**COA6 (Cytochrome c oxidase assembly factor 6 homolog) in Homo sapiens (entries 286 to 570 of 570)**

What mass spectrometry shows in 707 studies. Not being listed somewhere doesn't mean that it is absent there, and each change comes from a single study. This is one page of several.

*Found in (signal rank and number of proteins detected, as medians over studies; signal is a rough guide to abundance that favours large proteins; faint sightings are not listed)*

- Calu-3 cells  no. 3400 of 7400 (2 studies, 3300 to 3400)
- ALL-SIL cells  no. 2200 of 3300 (1 study)
- U2OS cells  no. 3400 of 7600 (5 studies, 620 to 4300)
- SK-MEL-239 cells  no. 2700 of 4700 (1 study)
- NB4 cells  no. 2800 of 4900 (2 studies, 2600 to 2900)
- premotor cortex  no. 2400 of 3700 (1 study)
- HMC3 cells  no. 3500 of 8100 (2 studies, 2500 to 4500)
- Hep3B2.1-7 cells  no. 3200 of 6600 (1 study)
- SKM-1 cells  no. 3100 of 6000 (1 study)
- luminal progenitor cells  no. 3000 of 5800 (1 study)
- bladder cancer cell lines  no. 2800 of 4900 (1 study)
- intestinal organoid monolayers (Homo sapiens with microbial community)  no. 3200 of 6300 (1 study)
- SUM159PT cells  no. 3000 of 5500 (3 studies, 2600 to 4400)
- cardiac organoids  no. 2900 of 5200 (2 studies, 2100 to 3700)
- lung  no. 3400 of 7300 (4 studies, 2300 to 4700)
- pancreatic cancer cell lines  no. 2400 of 3500 (1 study)
- urinary bladder  no. 2700 of 4600 (1 study)
- SK-MEL-2 cells  no. 3600 of 8000 (1 study)
- EOL-1 cells  no. 3100 of 5900 (1 study)
- AGS cells  no. 2900 of 5300 (3 studies, 2900 to 3600)
- gastric cancer cell lines  no. 3500 of 7500 (1 study)
- DAOY cells  no. 3400 of 7000 (1 study)
- Calu-3 cells (Homo sapiens with Severe acute respiratory syndrome coronavirus 2)  no. 3500 of 7500 (2 studies, 3200 to 3900)
- teratoma  no. 2400 of 3400 (1 study)
- SW620 cells  no. 3300 of 6500 (3 studies, 1700 to 3600)
- valve interstitial cells  no. 3600 of 7600 (1 study)
- HSMM-C3 cells  no. 2600 of 4100 (1 study)
- A549 cells (Homo sapiens with Influenza A virus)  no. 3400 of 7100 (4 studies, 1200 to 3800)
- BLM cells  no. 3600 of 7700 (1 study)
- CD8+ CAR-T cells  no. 3300 of 6400 (1 study)
- NIH:OVCAR-3 cells  no. 2900 of 4900 (1 study)
- AC16 cells (Homo sapiens with Severe acute respiratory syndrome coronavirus 2)  no. 2700 of 4400 (1 study)
- PL-21 cells  no. 3100 of 5700 (1 study)
- Caco-2 cells  no. 3400 of 6800 (3 studies, 2600 to 3900)
- Ewing sarcoma xenograft tumors (Homo sapiens with Mus musculus)  no. 3100 of 5600 (1 study)
- CaOV3 cells  no. 3000 of 5000 (1 study)
- SNU-C5 cells (Homo sapiens with Escherichia coli)  no. 4000 of 9100 (1 study)
- OVSAHO cells  no. 2900 of 5000 (1 study)
- iPSC-derived astrocytes  no. 3300 of 6100 (2 studies, 2600 to 4000)
- PSN1 cells  no. 4000 of 8900 (1 study)
- mature monocyte-derived dendritic cells (Homo sapiens with human herpesvirus 1)  no. 2600 of 3800 (1 study)
- Mono-Mac-6 cells  no. 3200 of 6000 (1 study)
- CCRF-CEM cells  no. 2500 of 3600 (1 study)
- bronchial epithelial cells  no. 2600 of 3700 (1 study)
- OV231 cells  no. 3600 of 7200 (1 study)
- LS180 cells  no. 4400 of 11000 (1 study)
- foreskin fibroblasts  no. 3600 of 7200 (1 study)
- T-ALL cells  no. 3700 of 7500 (1 study)
- A-498 cells  no. 3700 of 7400 (1 study)
- SH-SY5Y cells  no. 3700 of 7500 (11 studies, middle half 2600 to 4200)
- SNU-C5 cells  no. 3800 of 8000 (1 study)
- MRC-5 cells  no. 3300 of 5900 (1 study)
- SW1990 cells  no. 3600 of 7000 (1 study)
- iPSC-derived microglia  no. 3500 of 6700 (2 studies, 3100 to 4000)
- kidney organoids  no. 2800 of 4200 (1 study)
- HepAD38 cells  no. 2900 of 4400 (1 study)
- SK-N-BE(2) cells  no. 3200 of 5600 (1 study)
- KYSE-270 cells  no. 3900 of 8300 (1 study)
- Caco-2 cells (Homo sapiens with Severe acute respiratory syndrome coronavirus 2)  no. 3700 of 7400 (1 study)
- JHOC-5 cells  no. 3100 of 5100 (1 study)
- ES-2 cells  no. 3000 of 4800 (1 study)
- low-grade serous ovarian carcinoma cell lines  no. 3200 of 5500 (1 study)
- TT cells  no. 4000 of 8100 (1 study)
- HT-1080 cells  no. 4000 of 8200 (3 studies, 1800 to 4700)
- BT40 cells  no. 3000 of 4600 (1 study)
- skin-derived mast cells  no. 2800 of 4100 (1 study)
- Hs 578T cells  no. 3400 of 5800 (1 study)
- bone marrow mesenchymal stromal cells  no. 3400 of 5800 (1 study)
- MCF7 and T47D cells  no. 3900 of 7400 (1 study)
- pancreatic tumor  no. 4100 of 8200 (2 studies, 4000 to 4200)
- ML-2 cells  no. 3400 of 5800 (1 study)
- adrenal gland  no. 3800 of 6900 (2 studies, 3700 to 3800)
- Huh7 cells (Homo sapiens with MERS coronavirus)  no. 3700 of 6900 (1 study)
- IGROV1 cells  no. 3200 of 5200 (1 study)
- HBEC3-KT cells  no. 3100 of 4600 (1 study)
- iPSC-derived neural cells  no. 4100 of 8300 (1 study)
- renal proximal tubular epithelial cells (Homo sapiens with BK polyomavirus)  no. 3600 of 6400 (1 study)
- SD-1 cells  no. 3400 of 5700 (1 study)
- MRC-5 cells (Homo sapiens with Simian adenovirus Y25 with Severe acute respiratory syndrome coronavirus 2)  no. 3500 of 5900 (1 study)
- VCaP cells  no. 3600 of 6300 (2 studies, 2900 to 4300)
- MM6 cells  no. 3500 of 5900 (1 study)
- tumor  no. 3600 of 6200 (1 study)
- hepatic stellate cells  no. 3700 of 6400 (1 study)
- ME-1 cells  no. 3500 of 5800 (1 study)
- colorectal cancer organoids  no. 3700 of 6300 (2 studies, 3100 to 4200)
- HFFF-TERT fibroblasts (Homo sapiens with Human betaherpesvirus 5)  no. 4100 of 7800 (1 study)
- white matter  no. 3900 of 6900 (1 study)
- aortic smooth muscle cells  no. 3400 of 5300 (1 study)
- NCI-H660 cells  no. 4500 of 9500 (1 study)
- OVCAR-8 cells  no. 3800 of 6600 (1 study)
- renal proximal tubular epithelial cells  no. 3700 of 6400 (1 study)
- SU.86.86 cells  no. 4200 of 7900 (1 study)
- enteroids  no. 3700 of 6300 (1 study)
- RS4;11 cells  no. 3600 of 5800 (1 study)
- BJ-5ta cells  no. 3800 of 6400 (1 study)
- HaCaT cells (Homo sapiens with Human alphaherpesvirus 1)  no. 3600 of 5800 (1 study)
- THP-1 macrophages (Homo sapiens with Vaccinia virus)  no. 4100 of 7200 (1 study)
- KG-1a cells  no. 3700 of 6000 (1 study)
- exocrine pancreas parenchyma  no. 3700 of 5900 (1 study)
- SW1463 cells  no. 4500 of 8600 (1 study)
- mesenchymal stem cells  no. 4100 of 7200 (2 studies, 3800 to 4400)
- UT-7 cells  no. 3700 of 5900 (1 study)
- KG-1 cells  no. 3800 of 6000 (1 study)
- SNU-423 cells  no. 3900 of 6600 (1 study)
- SK-N-BE(2) cells (Homo sapiens with Human alphaherpesvirus 3)  no. 3600 of 5600 (1 study)
- pancreatic islets  no. 3500 of 5200 (2 studies, 2500 to 4600)
- umbilical vein endothelial cells  no. 3800 of 5900 (2 studies, 3200 to 4300)
- OCI-Ly1 cells  no. 4400 of 7900 (1 study)
- peripheral blood leukemia cells  no. 3700 of 5600 (3 studies)
- cancer cell lines  no. 4100 of 6900 (2 studies, 3900 to 4400)
- craniopharyngioma  no. 3600 of 5300 (1 study)
- LPS141 cells  no. 4600 of 8200 (1 study)
- GSC456 glioblastoma stem cells  no. 4200 of 7000 (1 study)
- A673 cells  no. 4000 of 6300 (1 study)
- pancreatic stroma  no. 3700 of 5300 (1 study)
- LS1034 cells  no. 4500 of 7900 (1 study)
- liver sinusoidal endothelial cells  no. 4200 of 6800 (1 study)
- peripheral blood AML blasts  no. 3800 of 5500 (1 study)
- glioblastoma cells  no. 4300 of 6800 (4 studies, 2000 to 4400)
- LM2 cells  no. 4500 of 7400 (1 study)
- HEL92.1.7 cells  no. 4000 of 5800 (1 study)
- LNCaP AI cells  no. 4300 of 6700 (1 study)
- fibroblasts (Homo sapiens with Human betaherpesvirus 5)  no. 4300 of 6900 (1 study)
- GP2d cells  no. 4100 of 6200 (1 study)
- TEX cells  no. 4300 of 6800 (1 study)
- cervical squamous cell carcinoma cells  no. 4200 of 6300 (1 study)
- breast  no. 4000 of 5900 (1 study)
- ovarian clear cell carcinoma cells  no. 4100 of 6100 (1 study)
- NALM-6 cells  no. 4800 of 8100 (1 study)
- SK-MEL-147 cells  no. 4800 of 8000 (1 study)
- Ramos cells  no. 4400 of 6600 (3 studies, 2300 to 4500)
- Ewing sarcoma cells  no. 4700 of 7300 (1 study)
- MDA-MB-468 cells  no. 4500 of 6700 (3 studies, 1800 to 4700)
- medulloblastoma  no. 4800 of 7700 (2 studies, 4000 to 5700)
- lentoid bodies  no. 5200 of 8700 (1 study)
- MEL202 R625G-DEG cells  no. 5000 of 7900 (1 study)
- SK-MEL-28 cells  no. 5800 of 11000 (1 study)
- fibroblasts (Homo sapiens with human cytomegalovirus)  no. 4600 of 6600 (1 study)
- iPSC-derived dopaminergic neurons  no. 5300 of 8800 (1 study)
- placenta barrier model  no. 4800 of 7000 (1 study)
- pancreatic neuroendocrine neoplasm  no. 4800 of 7000 (1 study)
- JJN-3 cells  no. 5300 of 8400 (1 study)
- IMR-90 cells  no. 5000 of 7500 (1 study)
- cultured breast cell line  no. 4800 of 6900 (1 study)
- HFFF-TERT fibroblasts (Homo sapiens with human cytomegalovirus)  no. 4900 of 7300 (1 study)
- 1321N1 cells  no. 6000 of 11000 (1 study)
- urothelial cells  no. 5000 of 7500 (1 study)
- urothelial cells (Homo sapiens with BK polyomavirus)  no. 5000 of 7500 (1 study)
- ARPE-19 cells  no. 5300 of 8300 (1 study)
- cultured cancer cells  no. 5400 of 8300 (1 study)
- KBM-7 cells  no. 5200 of 7500 (1 study)
- medulloblastoma tumor  no. 5800 of 8300 (1 study)

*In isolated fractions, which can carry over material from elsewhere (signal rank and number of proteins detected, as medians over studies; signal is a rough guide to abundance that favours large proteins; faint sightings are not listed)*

- HEK293 cells, nucleoplasm  no. 250 of 4000 (1 study)
- HEK293 cells, mitochondria  no. 230 of 3100 (4 studies, 75 to 300)
- induced pluripotent stem cells, mitochondria-enriched membranes  no. 430 of 3300 (1 study)
- MDA-MB-231 cells, membranes  no. 510 of 4300 (1 study)
- HD-MB03 cells, nucleus  no. 440 of 2200 (1 study)
- HEK293T cells, mitochondria  no. 500 of 2800 (3 studies, 220 to 510)
- K562 cells, lysosomes  no. 580 of 3700 (1 study)
- stomach, ultrafiltrate below 10 kDa  no. 400 of 1700 (1 study)
- HAP1 cells, mitochondria  no. 590 of 2700 (1 study)
- Kelly cells, plasma membrane  no. 760 of 3400 (1 study)
- U2OS cells, mitochondrial membranes  no. 820 of 3600 (1 study)
- U2OS cells, mitochondria-enriched membranes  no. 1000 of 3900 (1 study)
- SW480 cells, culture medium  no. 1300 of 5100 (1 study)

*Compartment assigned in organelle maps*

- mitochondrion  U2OS cells, NCI-H1975 cells, NCI-H2009 cells, Flp-In 293 cells, MRC-5 cells, fibroblasts, HFFF2 cells, liver, HEK293 cells, SGBS adipocytes, THP-1 cells, A549 cells

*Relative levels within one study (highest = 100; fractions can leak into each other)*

- biliary tract cancer cell lines 100, prostate cancer cell lines 96, haematopoietic and lymphoid cancer cell lines 81, bone cancer cell lines 79, down to kidney cancer cell lines 32
- BT-549 cells 100, SK-BR-3 cells 95, HCC1187 cells 83, LCC2 cells 71, down to HCC70 cells 39
- RKO cells 100, HT-29 cells 72, induced pluripotent stem cells 53
- OCI-AML2 cells 100, SIG-M5 cells 67, OCI-AML3 cells 55, OCI-AML5 cells 55, down to HEL92.1.7 cells 18
- A375 cells 100, G-361 cells 78, SK-MEL-3 cells 70, SH-4 cells 51, down to RPMI-7951 cells 34
- TT cells 100, KYSE-270 cells 92, SU.86.86 cells 78, COR-L24 cells 7
- HEK293T cells 100, Jurkat cells 73, CAL-33 cells 29, SK-N-AS cells 23
- adipocytes 100, white adipose tissue 86, stromal vascular fraction 38
- HepG2 cells 100, Hep3B cells 99, HuH-1 cells 85, PLC/PRF/5 cells 80, down to HLE cells 26
- K562 cells 100, NCI-H1975 cells 88, MCF7 cells 58, Jurkat cells 57, down to SK-MEL-147 cells 24
- PANC-1 cells 100, AsPC-1 cells 78, MIA PaCa-2 cells 52, SW1990 cells 50, down to HPAC cells 27
- HepG2 cells 100, Hep3B cells 99, HuH-1 cells 86, PLC/PRF/5 cells 80, down to HLE cells 26
- K562 cells 100, NOMO-1 cells 72, MOLM-16 cells 46
- MCF10A cells 100, BT-549 cells 60, MDA-MB-231 cells 11
- fractions of MDA-MB-231 cells: motile vesicles 100, blebbisomes 51, large extracellular vesicles 10, small extracellular vesicles 1

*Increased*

- 6 Gy irradiation (48 h) vs untreated, in PBRM1 knockout cells — human 1BR3-hTERT immortalized fibroblasts — 1.4× (n=2)
- 22Rv1 prostate cancer cells vs benign RWPE-1 cells, both in MEM — human 22Rv1 prostate cancer cells vs human RWPE-1 benign prostate epithelial cells — 1.9× (n=3)
- gemcitabine (20 nM, 24 h) vs untreated — human A375 melanoma cells — 1.6× (n=3)
- IFN-beta deltaS13 vs wild-type IFN-beta, both at 1x dose — human A549 lung epithelial cells carrying an ISG15-promoter Renilla reporter (AIR cells) — 1.5× (n=3)
- 3D culture vs 2D adherent culture, control shGFP cells — human A673 Ewing sarcoma cells — 1.4× (n=3)
- directed maturation protocol vs serum-free protocol — human pluripotent stem cell-derived cardiac organoids — 2× (n=4)
- 1 µM Compound X (18 h) vs DMSO vehicle — primary human intrahepatic cholangiocytes grown in culture — 1.6× (n=3)
- Plasmax vs DMEM culture medium — human CRL-1620 brain cancer cells — quantified only in Plasmax (n=3)
- Plasmax vs EMEM culture medium — human CRL-1620 brain cancer cells — quantified only in Plasmax (n=3)
- STM METTL3 inhibitor vs DMSO — cultured human cells — 1.5× (n=4)
- rosiglitazone vs solvent control — adipocytes differentiated in culture from stromal vascular fraction cells of human subcutaneous adipose tissue — 7.2× (n=7)
- AOX expression in COX6B1 knockout vs COX6B1 knockout — human HEK293 cells — 1.6× (n=3)
- hypoxia (1% O2, 1 week) vs normoxia (21% O2) — human HEK293 wild-type cells — 1.7× (n=3)
- narciclasine (24 h) vs DMSO — human HMC3 microglial cells — 1.6× (n=3)
- Torin2 (24 h) vs DMSO — human HMC3 microglial cells — 1.6× (n=3)
- 25 µM mitragynine (24 h) vs DMSO vehicle — human HT-29 colorectal adenocarcinoma cells — 2.1× (n=5)
- Inflachromene (5 days) vs untreated — proliferative early-passage human IMR90 lung fibroblasts — quantified only in Inflachromene (n=3)
- replicative senescence vs proliferative cells — human IMR90 lung fibroblasts — 1.7× (n=4)
- induced hepatocytes vs iPSCs, both control — induced hepatocytes differentiated from human iPSCs in culture vs human induced pluripotent stem cells — 2.5× (n=5)
- day 10 vs day 0 of neuronal differentiation — H9 human embryonic stem cells differentiating into induced neurons by NGN2 induction — 2.3× (n=2)
- day 13 of differentiation vs day 0 iPSCs — human Ff-I01 iPSCs differentiated into hepatocyte-like cells in 2D culture — 2.1× (n=3)
- day 17 of differentiation vs day 0 iPSCs — human Ff-I01 iPSCs differentiated into hepatocyte-like cells in 2D culture — 6.1× (n=2)
- day 21 of differentiation vs day 0 iPSCs — human Ff-I01 iPSCs differentiated into hepatocyte-like cells in 2D culture — 4.3× (n=3)
- apical-out suspension culture vs Matrigel culture, both in differentiation medium for 6 days — human jejunal enteroids derived from adult stem cells — 2.1× (n=4)
- erdafitinib-resistant vs parental — human JMSU1 bladder cancer cells — 1.8× (n=3)
- LNCaP prostate cancer cells vs benign RWPE-1 cells, both in MEM — human LNCaP prostate cancer cells vs human RWPE-1 benign prostate epithelial cells — 1.9× (n=3)
- CAF-induced MDSC vs immature dendritic cells — monocyte-derived myeloid cells from healthy human blood donors — quantified only in CAF-induced MDSC (n=3)
- day 59 duct-like organoids vs day 13 pancreatic progenitors — pancreatic cells differentiated in vitro from human embryonic stem cell line HUES8 — 1.3× (n=3)
- 500 nM brequinar (7 days) vs DMSO — human PaTu-8902 pancreatic cancer cells — 1.4× (n=3)
- FLCN knockout vs FLCN wild-type — human RPTEC/TERT1 renal proximal tubular epithelial cells — quantified only in FLCN knockout (n=3)
- rosiglitazone vs DMSO (8 days) — in vitro differentiated human SGBS adipocytes — 1.6× (n=3)
- 10 µM TBBPS vs DMSO (8 days) — in vitro differentiated human SGBS adipocytes — 1.6× (n=4)
- differentiation for 10 days vs undifferentiated, wild type — human SH-SY5Y neuroblastoma cells — 2.2× (n=3)
- long-term endurance training vs untrained, in women — vastus lateralis skeletal muscle of adult women — 1.4× (n=8)
- PMA-differentiated M0 macrophages vs undifferentiated THP-1 monocytes — PMA-differentiated human THP-1 macrophages vs human THP-1 cells — 1.6× (n=3)
- TBXT-inhibiting DARPin D4 vs control DARPin E3_5, both with non-targeting sgRNA — human UM-Chor1 chordoma cells expressing Cas9 — 1.5× (n=3)
- TA shRNA knockdown vs no knockdown, both with doxycycline for 9 days — human WaGa Merkel cell carcinoma cells — 2.8× (n=3)
- TA shRNA knockdown vs wild type (10 days) — human WaGa Merkel cell carcinoma cells — 1.8× (n=3)

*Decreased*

- riboflavin-deficient vs 1 µM riboflavin medium, 144 h — human A375 melanoma cells — 1.7× (n=5)
- triciribine (6 h) vs DMSO (6 h) — human ALL-SIL T-cell acute lymphoblastic leukemia cells — 1.3× (n=4)
- BT-549 triple-negative breast cancer cells vs non-tumorigenic MCF-10A cells — human BT-549 breast cancer cells vs human MCF-10A breast epithelial cells — 1.6× (n=9)
- 3D culture vs 2D culture — human C3A hepatocellular carcinoma cells — 2× (n=3)
- SARS-CoV-2 infection (24 h) vs mock — human Calu-3 cells — 1.4× (n=3)
- 1% O2 vs 20% O2 for 7 days — primary human coronary artery endothelial cells cultured for 7 days — quantified only in 20% O2 (n=5)
- FBL knockdown vs scrambled control, 96 h — cultured human cells — 1.3× (n=3)
- COX6B1 knockout vs wild type — human HEK293 cells — 2.3× (n=3)
- MG132 vs DMSO in complete medium — human HEK293T cells — 1.7× (n=4)
- MLN4924 vs DMSO in complete medium — human HEK293T cells — 1.6× (n=4)
- MG132 vs DMSO in cysteine-free medium — human HEK293T cells — 1.7× (n=4)
- ionizing radiation-induced senescence vs proliferating cells — human hTERT RPE-1 retinal pigment epithelial cells — 1.6× (n=4)
- MERS-CoV infection (24 h) vs mock — human Huh7 hepatoma cells — 1.8× (n=3)
- day 7 vs day 0 of differentiation — human imBMEP-A immortalized bone marrow erythroid progenitor cells — 1.8× (n=8)
- serum starvation (0.01% FBS, 1 day) vs complete medium — proliferative early-passage human IMR90 lung fibroblasts — 1.7× (n=3)
- day 1 vs day 0 of neuronal differentiation — H9 human embryonic stem cells differentiating into induced neurons by NGN2 induction — 8.3× (n=2)
- day 2 vs day 0 of neuronal differentiation — H9 human embryonic stem cells differentiating into induced neurons by NGN2 induction — 15× (n=2)
- day 4 vs day 0 of neuronal differentiation — H9 human embryonic stem cells differentiating into induced neurons by NGN2 induction — 6.9× (n=2)
- day 6 vs day 0 of neuronal differentiation — H9 human embryonic stem cells differentiating into induced neurons by NGN2 induction — 9× (n=2)
- day 12 vs day 0 of neuronal differentiation — H9 human embryonic stem cells differentiating into induced neurons by NGN2 induction — 5.3× (n=2)
- MYLIP knockdown vs non-targeting control — lysosomes isolated by Lyso-IP from human K562 CRISPRi cells (total lysosomal extract) — 1.3× (n=3)
- ATP6V1E1 knockdown vs non-targeting control — lysosomes isolated by Lyso-IP from human K562 CRISPRi cells (total lysosomal extract) — 1.5× (n=3)
- LIN28A overexpression vs empty vector — human K562 cells stably transduced with a lentiviral vector — 1.7× (n=3)
- day 34 vs day 22 of differentiation — kidney organoids differentiated from human induced pluripotent stem cells — 3× (n=3)
- lymphocyte-rich hepatocellular carcinoma vs adjacent normal tissue — formalin-fixed paraffin-embedded liver tissue from patients with hepatocellular carcinoma — 1.5× (n=13)
- compound T (48 h) vs DMSO — human LNCaP cells — 2.9× (n=3)
- day 15 of differentiation vs day 0, wild type — human LUHMES cells differentiated towards neurons in culture — 1.9× (n=3)
- large cell neuroendocrine carcinoma vs adenocarcinoma — early-stage non-small cell lung cancer tumours — 1.4× (n=10)
- A-83-01 vs no inhibitor, both with TGFb — human LX2 hepatic stellate cells — 1.6× (n=3)
- long-term estrogen-deprived (LTED) vs parental, both serum-starved and unstimulated — human MCF7 breast cancer cells — 1.5× (n=3)
- MDA-MB-231 triple-negative breast cancer cells vs non-tumorigenic MCF-10A cells — human MDA-MB-231 breast cancer cells vs human MCF-10A breast epithelial cells — 8× (n=9)
- dexamethasone plus spironolactone 10 µM vs solvent control — human MM1.S multiple myeloma cells — 1.5× (n=4)
- 100 nM crenolanib vs DMSO control — human MOLM-14 acute myeloid leukemia cells — 1.7× (n=3)
- PC3 prostate cancer cells vs benign RWPE-1 cells, both in MEM — human PC3 prostate cancer cells vs human RWPE-1 benign prostate epithelial cells — 1.6× (n=3)
- day 8 vs day 0 of neuronal induction, 3D culture — human ReNcell neural stem cells differentiated into neurons — 1.4× (n=2)
- day 18 vs day 0 of neuronal induction, 3D culture — human ReNcell neural stem cells differentiated into neurons — 1.6× (n=2)
- 10 µM TBBPA vs DMSO (8 days) — in vitro differentiated human SGBS adipocytes — 2.4× (n=4)
- differentiated vs undifferentiated, wild type — human SH-SY5Y neuroblastoma cells — 1.6× (n=3)
- 2 days after wounding vs 1 day after wounding — full-thickness skin biopsies from leg wounds of healthy older adults — 1.3× (n=14)
- 7 days after wounding vs 1 day after wounding — full-thickness skin biopsies from leg wounds of healthy older adults — 1.7× (n=14)
- 20 nm ammonium gold nanoparticles (15 µg/mL, 24 h) vs untreated — undifferentiated human THP-1 monocytic cells — 1.6× (n=3)
- Semliki Forest virus infection vs mock — human THP-1 cells — 3.6× (n=4)
- 2-bromopalmitate vs DMSO vehicle — PMA-differentiated human THP-1 macrophages stimulated with LPS and IFNγ for 3 h — 1.8× (n=3)
- DON vs untreated — human U1 promonocytic cells latently infected with HIV-1 — 1.5× (n=3)
- DON plus prostratin vs untreated — human U1 promonocytic cells latently infected with HIV-1 — 1.7× (n=3)
- DON plus prostratin vs untreated — human U937 promonocytic cells — 1.4× (n=3)

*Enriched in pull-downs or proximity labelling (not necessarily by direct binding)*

- FLAG-AK2 pull-down vs empty vector pull-down, both SDA crosslinked in cells — anti-FLAG pull-downs from human 293 cells transfected with FLAG-AK2 vs anti-FLAG pull-downs from human 293 cells transfected with empty vector — 8.7× (n=3)
- COA7-Flag pull-down vs wild-type control pull-down, galactose medium — anti-FLAG pull-downs from DSP cross-linked human cultured cells — quantified only in COA7-Flag galactose (n=3)
- COX4-FLAG pull-down vs untagged control — anti-FLAG pull-downs from human HEK293 cells — quantified only in COX4-FLAG WT (n=3)
- anti-SSBP1 antibody vs control IgG — antibody-guided proximity-labeling pull-downs from human HEK293T cells — quantified only in SSBP1 antibody (n=3)
- anti-TOMM20 antibody vs control IgG — antibody-guided proximity-labeling pull-downs from human HEK293T cells — 11× (n=3)

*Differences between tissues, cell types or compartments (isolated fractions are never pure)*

- primary adipocytes vs stromal vascular fraction — Homo sapiens — 2.6× higher (n=7)
- membrane/organelle fraction vs cytosol, resting cells — Homo sapiens CD4+ T cells — 5.4× higher (n=3)
- nuclear fraction vs cytoplasmic fraction — Homo sapiens HEK293F cells — 2× lower (n=4)
- HepG2 cells vs PH5CH hepatocytes — Homo sapiens — 2.4× higher (n=3)
- HT-29 cells vs iPSCs — Homo sapiens — 1.4× higher (n=3)
- Huh-7 Lunet hepatoma cells vs HEK293 cells — Homo sapiens — 1.9× lower (n=4)
- liver sinusoidal endothelial cells vs hepatocytes — Homo sapiens — 4× lower (n=3)
- MCF-7 vs HEK293 cells — Homo sapiens — 1.7× lower (n=3)
- MoVes vs small EVs — extracellular vesicles from human MDA-MB-231 breast cancer cells — 140× higher (n=3)
- ductal organoids vs exocrine tissue — Homo sapiens — 2.5× higher (n=2)
- islets vs exocrine tissue, non-pregnant — Homo sapiens — 1.6× lower (n=6)
- RKO cells vs iPSCs — Homo sapiens — 1.9× higher (n=3)
- fibroblast-like synoviocytes vs mesenchymal stromal cells — Homo sapiens — 1.8× higher (n=5)
- whole adipose tissue vs stromal vascular fraction — Homo sapiens — 2.2× higher (n=7)

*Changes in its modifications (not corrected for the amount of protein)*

- K80 acetylation (Q5JTJ3): HDAC3 knockout with catalytically inactive HDAC3 vs wild type — human HAP1 cells — 1.4× lower (n=3)